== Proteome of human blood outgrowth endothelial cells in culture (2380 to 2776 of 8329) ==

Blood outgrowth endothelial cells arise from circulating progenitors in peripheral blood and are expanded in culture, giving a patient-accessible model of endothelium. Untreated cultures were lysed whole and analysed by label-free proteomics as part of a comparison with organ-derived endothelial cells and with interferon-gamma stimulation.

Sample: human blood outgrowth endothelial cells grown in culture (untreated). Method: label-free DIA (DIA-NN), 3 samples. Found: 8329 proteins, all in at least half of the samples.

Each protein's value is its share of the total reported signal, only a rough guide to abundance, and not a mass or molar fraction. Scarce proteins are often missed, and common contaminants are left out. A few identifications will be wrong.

2380. POLR2F [P61218]	42 ppm
2381. PIK3C2A [O00443]	42 ppm
2382. WLS [Q5T9L3]	42 ppm
2383. TBC1D9B [Q66K14]	42 ppm
2384. GOLIM4 [O00461]	42 ppm
2385. PTDSS2 [Q9BVG9]	42 ppm
2386. CLIP1 [P30622]	42 ppm
2387. SEPTIN10 [Q9P0V9]	42 ppm
2388. CSNK1G2/CSNK1G1/CSNK1G3 [P78368]	42 ppm
2389. CRAT [P43155]	42 ppm
2390. CLPP [Q16740]	42 ppm
2391. ARMT1 [Q9H993]	42 ppm
2392. SSRP1 [Q08945]	42 ppm
2393. FSTL1 [Q12841]	42 ppm
2394. ITPR3 [Q14573]	42 ppm
2395. DYNLT1 [P63172]	42 ppm
2396. C11orf98 [E9PRG8]	42 ppm
2397. SCAMP2 [O15127]	42 ppm
2398. MFAP2 [P55001]	42 ppm
2399. MARVELD1 [Q9BSK0]	42 ppm
2400. ISG15 [P05161]	42 ppm
2401. DAP3 [P51398]	42 ppm
2402. PPWD1 [Q96BP3]	42 ppm
2403. PMPCA [Q10713]	41 ppm
2404. GAMT [Q14353]	41 ppm
2405. NUDT9 [Q9BW91]	41 ppm
2406. COX6A1 [P12074]	41 ppm
2407. PHF5A [Q7RTV0]	41 ppm
2408. NDUFS5 [O43920]	41 ppm
2409. LACTB [P83111]	41 ppm
2410. CBFB [Q13951]	41 ppm
2411. STAM2 [O75886]	41 ppm
2412. MRPS11 [P82912]	41 ppm
2413. YARS2 [Q9Y2Z4]	41 ppm
2414. SRP72 [O76094]	41 ppm
2415. LYPLAL1 [Q5VWZ2]	41 ppm
2416. MICAL3 [Q7RTP6]	41 ppm
2417. GLRX5 [Q86SX6]	41 ppm
2418. RANBP3 [Q9H6Z4]	41 ppm
2419. TNPO3 [Q9Y5L0]	41 ppm
2420. DERA [Q9Y315]	41 ppm
2421. MTX2 [O75431]	41 ppm
2422. LRRC32 [Q14392]	41 ppm
2423. CEP170 [Q5SW79]	41 ppm
2424. RAB21 [Q9UL25]	41 ppm
2425. YIF1B [Q5BJH7]	41 ppm
2426. TANC1 [Q9C0D5]	41 ppm
2427. MTMR6 [Q9Y217]	41 ppm
2428. PIGS [Q96S52]	41 ppm
2429. ATP13A1 [Q9HD20]	41 ppm
2430. GABARAPL2 [P60520]	41 ppm
2431. LSM14A [Q8ND56]	41 ppm
2432. TBC1D15 [Q8TC07]	41 ppm
2433. ARL2 [P36404]	41 ppm
2434. LSM1 [O15116]	41 ppm
2435. LAMTOR2 [Q9Y2Q5]	41 ppm
2436. AAK1 [Q2M2I8]	41 ppm
2437. NHLRC2 [Q8NBF2]	41 ppm
2438. NBAS [A2RRP1]	41 ppm
2439. C8orf82 [Q6P1X6]	41 ppm
2440. ARFGAP3 [Q9NP61]	41 ppm
2441. MRTO4 [Q9UKD2]	41 ppm
2442. HIBADH [P31937]	41 ppm
2443. P3H2 [Q8IVL5]	40 ppm
2444. RNF181 [Q9P0P0]	40 ppm
2445. SLC12A9 [Q9BXP2]	40 ppm
2446. ERMP1 [Q7Z2K6]	40 ppm
2447. ENDOD1 [O94919]	40 ppm
2448. GAK [O14976]	40 ppm
2449. EIF3M [Q7L2H7]	40 ppm
2450. CTIF [O43310]	40 ppm
2451. FAM136A [Q96C01]	40 ppm
2452. ARFGAP2 [Q8N6H7]	40 ppm
2453. SHC1 [P29353]	40 ppm
2454. ATP6V1D [Q9Y5K8]	40 ppm
2455. GALNT7 [Q86SF2]	40 ppm
2456. BPNT2 [Q9NX62]	40 ppm
2457. TNFRSF10B [O14763]	40 ppm
2458. MAN2A1 [Q16706]	40 ppm
2459. PKIG [Q9Y2B9]	40 ppm
2460. NPEPL1 [Q8NDH3]	40 ppm
2461. GRB10 [Q13322]	40 ppm
2462. LUC7L3 [O95232]	40 ppm
2463. SQSTM1 [Q13501]	40 ppm
2464. PLAUR [Q03405]	40 ppm
2465. BCAM [P50895]	40 ppm
2466. CRIM1 [Q9NZV1]	40 ppm
2467. RRP9 [O43818]	40 ppm
2468. EIF2B2 [P49770]	40 ppm
2469. TBC1D22A [Q8WUA7]	40 ppm
2470. DHRS4 [Q9BTZ2]	40 ppm
2471. BCAP29 [Q9UHQ4]	40 ppm
2472. C12orf57 [Q99622]	40 ppm
2473. SF3B4 [Q15427]	40 ppm
2474. UMPS [P11172]	40 ppm
2475. PRPF3 [O43395]	40 ppm
2476. SIRPA [P78324]	40 ppm
2477. SMAD1/SMAD5 [Q15797]	40 ppm
2478. PPP2R5E [Q16537]	40 ppm
2479. TOM1 [O60784]	40 ppm
2480. NDUFA6 [P56556]	40 ppm
2481. DCTPP1 [Q9H773]	40 ppm
2482. SRP54 [P61011]	40 ppm
2483. TGFB1 [P01137]	40 ppm
2484. MRPL46 [Q9H2W6]	40 ppm
2485. DNAH9 [Q9NYC9]	40 ppm
2486. TOM1L2 [Q6ZVM7]	39 ppm
2487. ACTR10 [Q9NZ32]	39 ppm
2488. GBP1 [P32455]	39 ppm
2489. MTOR [P42345]	39 ppm
2490. NT5C2 [P49902]	39 ppm
2491. VPS25 [Q9BRG1]	39 ppm
2492. EMG1 [Q92979]	39 ppm
2493. UQCRB [P14927]	39 ppm
2494. POLR2A [P24928]	39 ppm
2495. DOCK4 [Q8N1I0]	39 ppm
2496. SRSF5 [Q13243]	39 ppm
2497. NUP155 [O75694]	39 ppm
2498. CAT [P04040]	39 ppm
2499. TMEM214 [Q6NUQ4]	39 ppm
2500. PNPT1 [Q8TCS8]	39 ppm
2501. CACNA2D1 [P54289]	39 ppm
2502. ZC3H15 [Q8WU90]	39 ppm
2503. HS1BP3 [Q53T59]	39 ppm
2504. DNAJA3 [Q96EY1]	39 ppm
2505. ALDH16A1 [Q8IZ83]	39 ppm
2506. OPA1 [O60313]	39 ppm
2507. CCS [O14618]	39 ppm
2508. TMX4 [Q9H1E5]	39 ppm
2509. CBS [P35520]	39 ppm
2510. RALGAPB [Q86X10]	39 ppm
2511. AKT1S1 [Q96B36]	39 ppm
2512. FAM241A [Q8N8J7]	39 ppm
2513. PDPR [Q8NCN5]	39 ppm
2514. RAB3GAP1 [Q15042]	39 ppm
2515. ARMC9 [Q7Z3E5]	39 ppm
2516. IFT27 [Q9BW83]	39 ppm
2517. RPA1 [P27694]	39 ppm
2518. IRF2BP2 [Q7Z5L9]	39 ppm
2519. PTGES2 [Q9H7Z7]	39 ppm
2520. FRMD8 [Q9BZ67]	39 ppm
2521. FAM98B [Q52LJ0]	39 ppm
2522. GUF1 [Q8N442]	39 ppm
2523. DFFA [O00273]	39 ppm
2524. TRMT10C [Q7L0Y3]	39 ppm
2525. SLC44A1 [Q8WWI5]	39 ppm
2526. GOSR2 [O14653]	39 ppm
2527. TCF25 [Q9BQ70]	39 ppm
2528. PRKAA2/PRKAA1 [P54646]	39 ppm
2529. SMC1A [Q14683]	39 ppm
2530. PPP6R3 [Q5H9R7]	38 ppm
2531. SYNJ2BP [P57105]	38 ppm
2532. FTSJ3 [Q8IY81]	38 ppm
2533. NFU1 [Q9UMS0]	38 ppm
2534. PUDP [Q08623]	38 ppm
2535. CDK17 [Q00537]	38 ppm
2536. OSBPL8 [Q9BZF1]	38 ppm
2537. DOCK6 [Q96HP0]	38 ppm
2538. MMP1 [P03956]	38 ppm
2539. MRPL19 [P49406]	38 ppm
2540. SH3GLB2 [Q9NR46]	38 ppm
2541. GSDME [O60443]	38 ppm
2542. DOCK1 [Q14185]	38 ppm
2543. PYCR2 [Q96C36]	38 ppm
2544. FOCAD [Q5VW36]	38 ppm
2545. MRPL41 [Q8IXM3]	38 ppm
2546. THUMPD1 [Q9NXG2]	38 ppm
2547. EMC3 [Q9P0I2]	38 ppm
2548. ACYP1 [P07311]	38 ppm
2549. ZNF326 [Q5BKZ1]	38 ppm
2550. WIPF2 [Q8TF74]	38 ppm
2551. ASPSCR1 [Q9BZE9]	38 ppm
2552. EIF2B4 [Q9UI10]	38 ppm
2553. FKBP5 [Q13451]	38 ppm
2554. PGGT1B [P53609]	38 ppm
2555. CHMP4A [Q9BY43]	38 ppm
2556. SPECC1L [Q69YQ0]	38 ppm
2557. SDF2L1 [Q9HCN8]	38 ppm
2558. ASMTL [O95671]	38 ppm
2559. PDCD10 [Q9BUL8]	38 ppm
2560. FEN1 [P39748]	38 ppm
2561. ZNF428 [Q96B54]	38 ppm
2562. AK9 [Q5TCS8]	38 ppm
2563. ABI3 [Q9P2A4]	38 ppm
2564. LPCAT1 [Q8NF37]	38 ppm
2565. SLC25A12 [O75746]	38 ppm
2566. RRP12 [Q5JTH9]	38 ppm
2567. BRK1 [Q8WUW1]	38 ppm
2568. ALDH1B1 [P30837]	38 ppm
2569. EPN1 [Q9Y6I3]	38 ppm
2570. FLAD1 [Q8NFF5]	38 ppm
2571. SELENOS [Q9BQE4]	38 ppm
2572. NUP133 [Q8WUM0]	37 ppm
2573. VAMP7 [P51809]	37 ppm
2574. FGD5 [Q6ZNL6]	37 ppm
2575. TM9SF1 [O15321]	37 ppm
2576. ITGB5 [P18084]	37 ppm
2577. MPZL1 [O95297]	37 ppm
2578. MRPL47 [Q9HD33]	37 ppm
2579. SLC27A4 [Q6P1M0]	37 ppm
2580. NEMF [O60524]	37 ppm
2581. YTHDF2 [Q9Y5A9]	37 ppm
2582. ERG [P11308]	37 ppm
2583. SH3KBP1 [Q96B97]	37 ppm
2584. TGFBR2 [P37173]	37 ppm
2585. TAP1 [Q03518]	37 ppm
2586. EPS15 [P42566]	37 ppm
2587. NOC2L [Q9Y3T9]	37 ppm
2588. GOLPH3L [Q9H4A5]	37 ppm
2589. TNFAIP8L1 [Q8WVP5]	37 ppm
2590. MPRIP [Q6WCQ1]	37 ppm
2591. STX4 [Q12846]	37 ppm
2592. UBE2R2 [Q712K3]	37 ppm
2593. CNPY4 [Q8N129]	37 ppm
2594. CRELD1 [Q96HD1]	37 ppm
2595. GSK3B [P49841]	37 ppm
2596. PARVB [Q9HBI1]	37 ppm
2597. COMMD1 [Q8N668]	37 ppm
2598. COMMD10 [Q9Y6G5]	37 ppm
2599. ARMCX3 [Q9UH62]	37 ppm
2600. MRPL39 [Q9NYK5]	37 ppm
2601. NDUFA7 [O95182]	37 ppm
2602. PCCA [P05165]	37 ppm
2603. DDX27 [Q96GQ7]	37 ppm
2604. DNMBP [Q6XZF7]	37 ppm
2605. MTCH1 [Q9NZJ7]	37 ppm
2606. COPS7B [Q9H9Q2]	37 ppm
2607. TIMM50 [Q3ZCQ8]	37 ppm
2608. NUP88 [Q99567]	37 ppm
2609. AASDHPPT [Q9NRN7]	37 ppm
2610. ASCC2 [Q9H1I8]	37 ppm
2611. STK10 [O94804]	37 ppm
2612. ANP32E [Q9BTT0]	37 ppm
2613. BICD2 [Q8TD16]	37 ppm
2614. MGST1 [P10620]	37 ppm
2615. EML1 [O00423]	37 ppm
2616. GOSR1 [O95249]	37 ppm
2617. MRPL23 [Q16540]	37 ppm
2618. STAM [Q92783]	37 ppm
2619. LCMT1 [Q9UIC8]	37 ppm
2620. DNAJC19 [Q96DA6]	37 ppm
2621. NMT2 [O60551]	36 ppm
2622. DPY30 [Q9C005]	36 ppm
2623. NFIB [O00712]	36 ppm
2624. PLEKHO2 [Q8TD55]	36 ppm
2625. GIT1 [Q9Y2X7]	36 ppm
2626. EPHB4 [P54760]	36 ppm
2627. GUK1 [Q16774]	36 ppm
2628. DR1 [Q01658]	36 ppm
2629. DST [Q03001]	36 ppm
2630. ESM1 [Q9NQ30]	36 ppm
2631. MAPK14 [Q16539]	36 ppm
2632. DCTN5 [Q9BTE1]	36 ppm
2633. PPCS [Q9HAB8]	36 ppm
2634. GET4 [Q7L5D6]	36 ppm
2635. EMC6 [Q9BV81]	36 ppm
2636. BDH2 [Q9BUT1]	36 ppm
2637. MCRIP1 [C9JLW8]	36 ppm
2638. HK2 [P52789]	36 ppm
2639. UBE3C [Q15386]	36 ppm
2640. TUT4 [Q5TAX3]	36 ppm
2641. GCSH [P23434]	36 ppm
2642. ARIH1 [Q9Y4X5]	36 ppm
2643. NUDT16 [Q96DE0]	36 ppm
2644. NUP107 [P57740]	36 ppm
2645. OSBPL9 [Q96SU4]	36 ppm
2646. PTPN23 [Q9H3S7]	36 ppm
2647. MEAK7 [Q6P9B6]	36 ppm
2648. RRAS2 [P62070]	36 ppm
2649. VPS37A [Q8NEZ2]	36 ppm
2650. NADSYN1 [Q6IA69]	36 ppm
2651. RRS1 [Q15050]	36 ppm
2652. GIMAP5 [Q96F15]	36 ppm
2653. PWP1 [Q13610]	36 ppm
2654. NUP62 [P37198]	36 ppm
2655. STX8 [Q9UNK0]	36 ppm
2656. MICAL1 [Q8TDZ2]	36 ppm
2657. LRRFIP1 [Q32MZ4]	36 ppm
2658. WASHC3 [Q9Y3C0]	36 ppm
2659. ABHD12 [Q8N2K0]	36 ppm
2660. LDAH [Q9H6V9]	36 ppm
2661. TMEM126A [Q9H061]	36 ppm
2662. GIGYF2 [Q6Y7W6]	36 ppm
2663. POLR2D [O15514]	36 ppm
2664. NIT1 [Q86X76]	36 ppm
2665. EIF2B1 [Q14232]	36 ppm
2666. PDCD11 [Q14690]	36 ppm
2667. ATG4B [Q9Y4P1]	36 ppm
2668. COMMD9 [Q9P000]	36 ppm
2669. SCLY [Q96I15]	35 ppm
2670. ABCF3 [Q9NUQ8]	35 ppm
2671. BST1 [Q10588]	35 ppm
2672. CPSF7 [Q8N684]	35 ppm
2673. UHRF2 [Q96PU4]	35 ppm
2674. MRPL13 [Q9BYD1]	35 ppm
2675. CISD2 [Q8N5K1]	35 ppm
2676. PSMG1 [O95456]	35 ppm
2677. SELENON [Q9NZV5]	35 ppm
2678. STXBP1 [P61764]	35 ppm
2679. EXOC6B [Q9Y2D4]	35 ppm
2680. MGAT1 [P26572]	35 ppm
2681. HSD17B11 [Q8NBQ5]	35 ppm
2682. VAMP8 [Q9BV40]	35 ppm
2683. MROH1 [Q8NDA8]	35 ppm
2684. ADAM17 [P78536]	35 ppm
2685. RRAGB/RRAGA [Q5VZM2]	35 ppm
2686. ARHGEF7 [Q14155]	35 ppm
2687. BCR [P11274]	35 ppm
2688. TAMM41 [Q96BW9]	35 ppm
2689. GNPNAT1 [Q96EK6]	35 ppm
2690. MGARP [Q8TDB4]	35 ppm
2691. MRPL43 [Q8N983]	35 ppm
2692. DAG1 [Q14118]	35 ppm
2693. DEGS1 [O15121]	35 ppm
2694. DHRS1 [Q96LJ7]	35 ppm
2695. STIM1 [Q13586]	35 ppm
2696. DDX18 [Q9NVP1]	35 ppm
2697. VPS11 [Q9H270]	35 ppm
2698. SRGAP2 [O75044]	35 ppm
2699. MT-ND1 [P03886]	35 ppm
2700. PDP1 [Q9P0J1]	35 ppm
2701. MRPL16 [Q9NX20]	35 ppm
2702. TP53RK [Q96S44]	35 ppm
2703. CDC42EP1 [Q00587]	35 ppm
2704. EXOC5 [O00471]	35 ppm
2705. TMEM87A [Q8NBN3]	35 ppm
2706. CLCC1 [Q96S66]	35 ppm
2707. COL12A1 [Q99715]	35 ppm
2708. MACROD1 [Q9BQ69]	35 ppm
2709. EDC4 [Q6P2E9]	35 ppm
2710. PACS1 [Q6VY07]	35 ppm
2711. HTRA3 [P83110]	35 ppm
2712. EFNB1 [P98172]	35 ppm
2713. OGFR [Q9NZT2]	35 ppm
2714. WASH3P/WASH2P [C4AMC7]	35 ppm
2715. DHX30 [Q7L2E3]	34 ppm
2716. ELMO2 [Q96JJ3]	34 ppm
2717. SMAP1 [Q8IYB5]	34 ppm
2718. ATXN2 [Q99700]	34 ppm
2719. AGA [P20933]	34 ppm
2720. STRIP1 [Q5VSL9]	34 ppm
2721. FAH [P16930]	34 ppm
2722. SH3BGRL2 [Q9UJC5]	34 ppm
2723. NOP16 [Q9Y3C1]	34 ppm
2724. BET1L [Q9NYM9]	34 ppm
2725. HOOK3 [Q86VS8]	34 ppm
2726. OGA [O60502]	34 ppm
2727. SULT1A1 [P50225]	34 ppm
2728. SLC35F6 [Q8N357]	34 ppm
2729. LRRC8C [Q8TDW0]	34 ppm
2730. PPP6C [O00743]	34 ppm
2731. MCCC2 [Q9HCC0]	34 ppm
2732. SMN1 [Q16637]	34 ppm
2733. CPTP [Q5TA50]	34 ppm
2734. UBE2G2 [P60604]	34 ppm
2735. CETN2 [P41208]	34 ppm
2736. MRPL21 [Q7Z2W9]	34 ppm
2737. MGLL [Q99685]	34 ppm
2738. STK3 [Q13188]	34 ppm
2739. APOOL [Q6UXV4]	34 ppm
2740. POLR2E [P19388]	34 ppm
2741. MRPS16 [Q9Y3D3]	34 ppm
2742. RPP30 [P78346]	34 ppm
2743. EDN1 [P05305]	34 ppm
2744. TOMM34 [Q15785]	34 ppm
2745. PLD1 [Q13393]	34 ppm
2746. SLC37A3 [Q8NCC5]	34 ppm
2747. INPP5D [Q92835]	34 ppm
2748. RBBP7 [Q16576]	34 ppm
2749. DNM3 [Q9UQ16]	34 ppm
2750. UBTF [P17480]	34 ppm
2751. WBP11 [Q9Y2W2]	34 ppm
2752. DECR2 [Q9NUI1]	34 ppm
2753. RAE1 [P78406]	34 ppm
2754. GOLGA3 [Q08378]	34 ppm
2755. KIAA2013 [Q8IYS2]	34 ppm
2756. POLR2L [P62875]	34 ppm
2757. MRPL1 [Q9BYD6]	34 ppm
2758. DOCK7 [Q96N67]	34 ppm
2759. GRWD1 [Q9BQ67]	34 ppm
2760. EIF4E2 [O60573]	34 ppm
2761. FAM120B [Q96EK7]	34 ppm
2762. SAFB2 [Q14151]	34 ppm
2763. EMP3 [P54852]	34 ppm
2764. CTPS2 [Q9NRF8]	34 ppm
2765. SNAPIN [O95295]	34 ppm
2766. RNMT [O43148]	34 ppm
2767. ZC3H7B [Q9UGR2]	34 ppm
2768. GLMP [Q8WWB7]	34 ppm
2769. SNAP91/PICALM [O60641]	34 ppm
2770. TCOF1 [Q13428]	33 ppm
2771. UNC119 [Q13432]	33 ppm
2772. BMX [P51813]	33 ppm
2773. CNOT2 [Q9NZN8]	33 ppm
2774. WASL [O00401]	33 ppm
2775. BCL10 [O95999]	33 ppm
2776. OXCT1 [P55809]	33 ppm